== NCU05196 (Mitochondrial DnaJ chaperone), Neurospora crassa [V5IP41] ==

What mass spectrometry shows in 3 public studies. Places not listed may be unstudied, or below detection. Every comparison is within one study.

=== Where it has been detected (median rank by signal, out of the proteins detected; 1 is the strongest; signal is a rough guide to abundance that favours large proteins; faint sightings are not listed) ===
- conidia | #1000 of 3600 (1 study)
- mycelium | #1100 of 3600 (1 study)
- cultured cells | #1300 of 3200 (2 studies, 1200 to 1400)